**AK7, Nucleoside-diphosphate kinase, Sus scrofa**

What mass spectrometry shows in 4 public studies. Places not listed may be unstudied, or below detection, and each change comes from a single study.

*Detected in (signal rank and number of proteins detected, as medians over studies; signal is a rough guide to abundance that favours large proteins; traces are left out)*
  sperm | rank 370 of 1500 (2 studies, 160 to 580)
  sperm | rank 480 of 1700 (1 study)
  endometrium | rank 3100 of 5100 (1 study)